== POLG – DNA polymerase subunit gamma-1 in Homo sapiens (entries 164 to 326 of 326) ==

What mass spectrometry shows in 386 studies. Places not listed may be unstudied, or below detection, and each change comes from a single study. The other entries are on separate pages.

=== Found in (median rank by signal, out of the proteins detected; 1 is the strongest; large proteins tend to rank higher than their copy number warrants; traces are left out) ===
* colorectal cancer organoids  no. 4000 of 6200 (1 study)
* ME-1 cells  no. 3800 of 5800 (1 study)
* hTERT RPE-1 cells  no. 4500 of 7800 (2 studies, 3800 to 5200)
* induced neurons  no. 4400 of 7600 (3 studies, 2300 to 4600)
* SW1990 cells  no. 4300 of 7000 (1 study)
* cerebral organoids  no. 4100 of 6500 (2 studies, 3900 to 4300)
* U-87 MG cells  no. 4500 of 7900 (2 studies, 4100 to 5000)
* 293T cells  no. 4500 of 7600 (1 study)
* tumor pericytes  no. 3800 of 5600 (1 study)
* cancer cell lines  no. 4300 of 6900 (2 studies, 3700 to 4800)
* CD8+ CAR-T cells  no. 4100 of 6400 (1 study)
* A549-hACE2 cells  no. 4200 of 6700 (1 study)
* KM12 cells  no. 4200 of 6700 (1 study)
* HCCLM3 cells  no. 3900 of 5800 (1 study)
* kidney tubulointerstitium  no. 4300 of 6800 (1 study)
* 293T cells (Homo sapiens with Severe acute respiratory syndrome coronavirus 2)  no. 4500 of 7600 (1 study)
* medulloblastoma  no. 4500 of 7700 (2 studies, 4000 to 5000)
* Panc 10.05 cells  no. 3800 of 5500 (1 study)
* LP-1 cells  no. 4700 of 8100 (1 study)
* QBI-293 cells  no. 4300 of 7000 (1 study)
* breast tumor  no. 4200 of 6700 (1 study)
* Calu-3 cells  no. 4500 of 7400 (2 studies, 4100 to 4900)
* MEL202 R625G-DEG cells  no. 4600 of 7900 (1 study)
* A549-hACE2 cells (Homo sapiens with Severe acute respiratory syndrome coronavirus 2)  no. 4300 of 6700 (1 study)
* Huh7 cells (Homo sapiens with Severe acute respiratory syndrome coronavirus 2)  no. 4500 of 7600 (1 study)
* ML-2 cells  no. 4000 of 5800 (1 study)
* peripheral blood AML blasts  no. 3900 of 5500 (1 study)
* PEO1 cells  no. 4100 of 6300 (1 study)
* A549 cells (Homo sapiens with Simian adenovirus Y25 with Severe acute respiratory syndrome coronavirus 2)  no. 4200 of 6400 (1 study)
* TT cells  no. 4700 of 8100 (1 study)
* Calu-3 cells (Homo sapiens with Severe acute respiratory syndrome coronavirus 2)  no. 4500 of 7500 (2 studies, 4200 to 4900)
* pericytes  no. 4200 of 6500 (1 study)
* LNCaP AI cells  no. 4300 of 6700 (1 study)
* MEG-01 cells  no. 4500 of 7300 (2 studies, 4400 to 4600)
* OPM-2 cells  no. 4800 of 8100 (1 study)
* UT-7 cells  no. 4100 of 5900 (1 study)
* EOL-1 cells  no. 4100 of 5900 (1 study)
* MD55A3 cells  no. 4700 of 7700 (1 study)
* lentoid bodies  no. 5000 of 8700 (1 study)
* fibroblasts  no. 4700 of 7600 (1 study)
* retinal pigment epithelium  no. 4600 of 7100 (1 study)
* ARPE-19 cells  no. 4900 of 8300 (1 study)
* pancreatic neuroendocrine neoplasm  no. 4500 of 7000 (1 study)
* embryoid bodies  no. 4600 of 7200 (1 study)
* Caco-2 cells (Homo sapiens with Severe acute respiratory syndrome coronavirus 2)  no. 4700 of 7400 (1 study)
* placenta barrier model  no. 4600 of 7200 (1 study)
* mesenchymal stem cells  no. 4600 of 7200 (2 studies, 4500 to 4700)
* endothelial colony forming cells  no. 5000 of 8300 (1 study)
* iPSC-derived retinal pigment epithelium  no. 4800 of 7600 (1 study)
* H460 cells  no. 4400 of 6500 (1 study)
* U937 cells  no. 4700 of 7300 (1 study)
* pericytes (Homo sapiens with Severe acute respiratory syndrome coronavirus 2)  no. 4400 of 6500 (1 study)
* trophectoderm-like cells  no. 5100 of 8600 (1 study)
* H441 cells  no. 4900 of 7700 (2 studies, 4700 to 5100)
* pericytes (Homo sapiens with Human immunodeficiency virus 1 with Severe acute respiratory syndrome coronavirus 2)  no. 4500 of 6500 (1 study)
* A673 cells  no. 4400 of 6300 (1 study)
* HaCaT cells  no. 5300 of 9000 (2 studies, 4500 to 6100)
* umbilical vein endothelial cells  no. 4500 of 6500 (1 study)
* U1 cells (Homo sapiens with Human immunodeficiency virus 1)  no. 4500 of 6400 (1 study)
* OECM-1 cells  no. 4600 of 6700 (1 study)
* DAOY cells  no. 4700 of 7000 (1 study)
* medulloblastoma tumor  no. 5100 of 8300 (1 study)
* renal proximal tubular epithelial cells  no. 4900 of 7500 (1 study)
* LX-2 cells  no. 4800 of 7300 (2 studies, 4600 to 5000)
* iPSC-derived neural cells  no. 5100 of 8300 (1 study)
* HMy2.C1R cells  no. 5000 of 7700 (1 study)
* liver sinusoidal endothelial cells  no. 4700 of 6800 (1 study)
* giant cell tumor of bone cells  no. 4800 of 7000 (1 study)
* SaOS-2 cells  no. 4700 of 7000 (1 study)
* ovarian tumor  no. 5200 of 8100 (2 studies, 4600 to 5800)
* renal proximal tubular epithelial cells (Homo sapiens with BK polyomavirus)  no. 5000 of 7500 (1 study)
* MFM223 and MDA-MB-231 cells  no. 4800 of 6900 (1 study)
* PC-3 cells  no. 5000 of 7500 (3 studies, 4700 to 5500)
* cholangiocytes  no. 5000 of 7500 (1 study)
* A2780 cells  no. 5100 of 7600 (2 studies, 5000 to 5100)
* urothelial cells  no. 5100 of 7500 (1 study)
* urothelial cells (Homo sapiens with BK polyomavirus)  no. 5100 of 7500 (1 study)
* osteosarcoma cells  no. 5000 of 7100 (1 study)
* embryonic stem cells  no. 5600 of 9000 (3 studies, 3100 to 6200)
* OVCAR-3 cells  no. 5500 of 8700 (2 studies, 5100 to 5900)
* pancreatic tumor  no. 5200 of 7600 (1 study)
* prostate cancer cells  no. 6000 of 9600 (1 study)
* head and neck squamous cell carcinoma tumor  no. 5800 of 9200 (1 study)
* IMR-90 cells  no. 5900 of 8500 (1 study)
* foreskin fibroblasts  no. 6200 of 9000 (1 study)
* colorectal tumor  no. 6600 of 10000 (1 study)

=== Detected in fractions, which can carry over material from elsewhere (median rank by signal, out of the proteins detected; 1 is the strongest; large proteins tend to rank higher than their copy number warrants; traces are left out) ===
* U2OS cells, mitochondria  no. 220 of 2100 (1 study)
* K562 cells, mitochondria  no. 370 of 3100 (1 study)
* HAP1 cells, mitochondria  no. 440 of 2700 (1 study)
* SH-SY5Y cells, mitochondria  no. 490 of 3000 (1 study)
* HEK293 cells, mitochondria  no. 1000 of 4900 (2 studies, 640 to 1400)

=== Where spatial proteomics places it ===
* mitochondrion  U2OS cells, Flp-In 293 cells, MRC-5 cells, liver, HEK293 cells, THP-1 cells, iNeurons
* mitochondrial matrix  HEK293 cells, HCC827 cells, NCI-H322 cells

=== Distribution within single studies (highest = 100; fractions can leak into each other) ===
* PEER cells 100, BE-13 cells 97, KARPAS-45 cells 93, ALL-SIL cells 89, down to REH cells 51
* SU.86.86 cells 100, TT cells 57, COR-L24 cells 20, KYSE-270 cells 3
* skull 100, vertebra 49, pelvis 34
* fractions of neural stem cells: nucleus 100, whole 49, cytosol 44
* fractions of HEK293T cells: REEP5-positive ER membrane vesicles 100, whole 92, microsomes 56
* fractions of MDA-MB-231 cells: motile vesicles 100, blebbisomes 47, large extracellular vesicles 11, small extracellular vesicles 4

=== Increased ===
* 5 µM FRB44 vs untreated — patient-derived GNS166 glioma stem cells cultured as adherent neural stem cell cultures — 1.6x (n=4)
* Torin2 (24 h) vs DMSO — human HMC3 microglial cells — 1.8x (n=3)
* iPSC 201B7 vs parental dermal fibroblasts — human induced pluripotent stem cells 201B7 vs human dermal fibroblasts HDF1388 in culture — 2.2x (n=3)
* day 11 of differentiation vs day 0 iPSCs — human Ff-I01 iPSCs differentiated into hepatocyte-like cells in 2D culture — 1.3x (n=3)
* day 13 of differentiation vs day 0 iPSCs — human Ff-I01 iPSCs differentiated into hepatocyte-like cells in 2D culture — 1.5x (n=3)
* pitavastatin (24 h) vs DMSO, in BRAF-inhibitor resistant cells — human K029A melanoma cells — 1.4x (n=3)
* differentiation day 3 (72 h) vs proliferating myoblasts (day -1) — immortalized human KM155C25 skeletal muscle satellite cells — 1.5x (n=3)
* differentiation day 4 (96 h) vs proliferating myoblasts (day -1) — immortalized human KM155C25 skeletal muscle satellite cells — 1.9x (n=3)
* aortic valve stenosis vs mitral valve regurgitation — left ventricular myocardial tissue of human adults — 1.9x (n=17)
* co-culture with neural progenitor cells vs spheroids alone — human MCF-7 breast cancer cells FACS-sorted from 3D spheroids — 1.5x (n=4)
* palbociclib (7 days) vs DMSO, in serum-containing medium — human MDA-MB-231 breast cancer cells — 1.3x (n=2)
* 5 uM brequinar (24 h) vs DMSO — human PaTu-8902 pancreatic cancer cells — 1.4x (n=3)
* 500 nM brequinar (7 days) vs DMSO — human PaTu-8902 pancreatic cancer cells — 1.4x (n=3)
* 5 uM brequinar (24 h) vs DMSO — human PaTu-8988T pancreatic cancer cells — 1.8x (n=3)
* retinoic acid in 10% FBS for 6 days vs undifferentiated — human SH-SY5Y neuroblastoma cells — 2.6x (n=3)
* retinoic acid then retinoic acid plus TPA in 10% FBS for 6 days vs undifferentiated — human SH-SY5Y neuroblastoma cells — 2.2x (n=3)
* retinoic acid then retinoic acid plus TPA in 3% FBS for 6 days vs undifferentiated — human SH-SY5Y neuroblastoma cells — 1.8x (n=3)

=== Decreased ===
* CR-1-31-B (10 nM, 36 h) vs DMSO — human A375 melanoma cells — 2.1x (n=4)
* BRAF-inhibitor-resistant A375R vs parental A375, both DMSO-treated — BRAF-inhibitor-resistant human A375R melanoma cells selected with PLX4032 vs human A375 melanoma cells — 1.8x (n=4)
* EBV infection (4 days) vs uninfected — primary B cells isolated from human peripheral blood and cultured — 1.3x (n=3)
* EBV infection (7 days) vs uninfected — primary B cells isolated from human peripheral blood and cultured — 1.4x (n=3)
* EBV infection (14 days) vs uninfected — primary B cells isolated from human peripheral blood and cultured — 1.3x (n=3)
* EBV infection (28 days) vs uninfected — primary B cells isolated from human peripheral blood and cultured — 1.4x (n=3)
* rosiglitazone vs solvent control — adipocytes differentiated in culture from stromal vascular fraction cells of human subcutaneous adipose tissue — 2x (n=7)
* embryoid bodies vs iPSCs — embryoid bodies differentiated from human hi12 iPSCs vs human hi12 induced pluripotent stem cells — 1.3x (n=3)
* chronic heat stress 39 °C for 1 day vs 37 °C, Hsp90α knockout — human HEK293T cells — 1.6x (n=3)
* chronic heat stress 39 °C for 4 days vs 37 °C, Hsp90α knockout — human HEK293T cells — 1.5x (n=3)
* elesclomol with CuCl2 vs vehicle (DMSO) — human HT-1080 fibrosarcoma cells — 1.3x (n=3)
* day 6 vs day 0 of neuronal differentiation — H9 human embryonic stem cells differentiating into induced neurons by NGN2 induction — 1.4x (n=2)
* day 12 vs day 0 of neuronal differentiation — H9 human embryonic stem cells differentiating into induced neurons by NGN2 induction — 1.3x (n=2)
* Crohn's disease vs healthy control — intestinal biopsies (ileum or colon) from newly diagnosed, treatment-naive patients and healthy controls — 1.7x (n=67)
* chronic BRAF-inhibitor resistant vs parental, both DMSO-treated — human K029A melanoma cells — 3.1x (n=3)
* MYLIP knockdown vs non-targeting control — lysosomes isolated by Lyso-IP from human K562 CRISPRi cells (total lysosomal extract) — 1.3x (n=3)
* LNCaP prostate cancer cells vs benign RWPE-1 cells, both in MEM — human LNCaP prostate cancer cells vs human RWPE-1 benign prostate epithelial cells — 1.6x (n=3)
* TR-57 (150 nM, 48 h) vs DMSO vehicle — human MDA-MB-231 triple-negative breast cancer cells — 2.2x (n=11)
* CPYPP (10 µM, 24 h) vs untreated — human MDA-MB-435 cells — 1.9x (n=2)
* palbociclib alone (enlarged) vs palbociclib plus Torin1 for 6 days — human RPE1 cells arrested in G1 with palbociclib — 1.4x (n=3)
* hypoxia vs normoxia, both at pH 7.4 — human SW1222 colorectal cancer cells — 1.6x (n=3)
* SW620 vs SW480 cells — human SW620 colorectal adenocarcinoma cells vs human SW480 colorectal adenocarcinoma cells — 1.4x (n=3)
* EL133 vs DMSO — human U2OS cells — 2.2x (n=4)
* EL133 vs Bardoxolone — human U2OS cells — 1.6x (n=4)

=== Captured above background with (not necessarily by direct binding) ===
* MTS-APEX2 labelling pull-down vs negative control — streptavidin pull-downs of biotin-labelled proteins from human HEK293 cells expressing mitochondrial matrix-targeted APEX2 — quantified only in MTS-APEX2 (n=3)
* TOP3A-BirA*-HA BioID vs COX8 presequence-BirA*-HA BioID — streptavidin BioID pull-downs from mitochondria isolated from human Flp-In T-REx 293 cells expressing TOP3A-BirA*-HA vs streptavidin BioID pull-downs from mitochondria isolated from human Flp-In T-REx 293 cells expressing COX8 presequence-BirA*-HA — quantified only in TOP3A BioID (n=3)
* active ARL5B (Q70L) bait vs BioID2 alone — NeutrAvidin pull-downs of biotinylated proteins from human HEK293T cells expressing mitochondria-targeted BioID2 fusions — 2.1x (n=3)
* wild-type eGFP-FUS co-IP vs FLAG-eGFP control co-IP — anti-GFP co-IPs from human HEK293T cells expressing eGFP-tagged proteins — quantified only in WT FUS (n=3)
* FLAG-USP19 pull-down vs FLAG-MXRA8 pull-down — anti-FLAG pull-downs from human HEK293T cells — 2.9x (n=4)
* double-stranded DNA oligomer 033 pull-down vs beads only — lysates of interferon-treated, differentiated HBV-replicating HepG2H1.3 cells, pulled down with streptavidin beads — 1600x (n=4)
* EV RNA-tagged pull-down vs control, 3 h co-incubation — RNA-binding protein pull-downs from human Jurkat T cells co-incubated with EVs from RBE cells — quantified only in EV RNA 3 h (n=3)
* EV RNA-tagged pull-down vs control, 5 h co-incubation — RNA-binding protein pull-downs from human Jurkat T cells co-incubated with EVs from RBE cells — quantified only in EV RNA 5 h (n=3)

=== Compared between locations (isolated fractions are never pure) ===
* membrane/organelle fraction vs cytosol, resting cells — Homo sapiens CD4+ T cells — 2.5x higher (n=3)
* foreskin fibroblasts vs HS980 embryonic stem cells — Homo sapiens — 1.4x lower (n=3)
* microsomes vs cell lysate — human HEK293T cells expressing cleavable epitope-tagged REEP5 — 1.7x lower (n=3)
* microsomes vs cell lysate — human HEK293T cells expressing cleavable epitope-tagged SEC61b — 2.1x lower (n=3)
* hepatic stellate cells vs hepatocytes — Homo sapiens — 14x lower (n=3)
* HepG2 cells vs PH5CH hepatocytes — Homo sapiens — 2.5x higher (n=3)
* liver sinusoidal endothelial cells vs hepatocytes — Homo sapiens — 33x lower (n=3)
* MoVes vs small EVs — extracellular vesicles from human MDA-MB-231 breast cancer cells — 25x higher (n=3)
* nucleus vs whole cell input — human neural stem cells — 1.8x higher (n=4)
* nucleus vs cytosol — human neural stem cells — 2x higher (n=4)
* RKO cells vs iPSCs — Homo sapiens — 1.5x lower (n=3)
* skull vs pelvis — Homo sapiens — 2.8x higher (n=15)
* skull vs vertebra — Homo sapiens — 1.9x higher (n=15)

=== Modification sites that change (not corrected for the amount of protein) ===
* S1201 phosphorylation (P54098): cisplatin for 24 h vs untreated, V5 control cells — human OVCAR5 ovarian cancer cells — 2.8x lower (n=4)
* S1201 phosphorylation (P54098): cisplatin for 24 h vs untreated, V5-CT45 cells — human OVCAR5 ovarian cancer cells — 2.8x lower (n=4)